**55 kDa erythrocyte membrane protein (MPP1) in Sus scrofa**

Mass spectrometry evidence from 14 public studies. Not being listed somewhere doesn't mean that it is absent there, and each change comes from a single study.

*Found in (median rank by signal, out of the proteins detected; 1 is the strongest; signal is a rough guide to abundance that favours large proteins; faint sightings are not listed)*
- jejunum; no. 280 of 3500 (1 study)
- duodenum; no. 390 of 3500 (1 study)
- ileum; no. 610 of 3300 (1 study)
- kidney; no. 640 of 3300 (1 study)
- pancreas; no. 1300 of 6000 (1 study)
- stomach pylorus; no. 980 of 3000 (1 study)
- glomerulus; no. 680 of 1400 (1 study)
- jejunum; no. 700 of 1300 (1 study)
- cecum; no. 1300 of 3500 (1 study)
- skeletal muscle; no. 1300 of 3000 (1 study)
- distal colon; no. 1500 of 3200 (1 study)
- peripheral blood mononuclear cells; no. 1400 of 2800 (1 study)
- left ventricle; no. 2000 of 5000 (1 study)
- right ventricle; no. 2200 of 5000 (1 study)
- proximal colon; no. 1800 of 3500 (1 study)
- airway leukocytes; no. 1500 of 2400 (1 study)
- left atrium; no. 2400 of 5200 (1 study)
- granulosa cells; no. 2200 of 4300 (1 study)
- liver; no. 2500 of 5600 (1 study)
- right atrium; no. 2400 of 5200 (1 study)
- lung; no. 2600 of 4600 (1 study)
- pituitary gland; no. 4000 of 6400 (1 study)

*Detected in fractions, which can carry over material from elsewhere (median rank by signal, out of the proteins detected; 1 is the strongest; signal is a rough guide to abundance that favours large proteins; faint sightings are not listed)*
- blood plasma, depleted of abundant proteins; no. 310 of 1100 (1 study)

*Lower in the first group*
- PEDV infection vs uninfected control, in jejunum of 7-day-old piglets: 2.4x (n=7)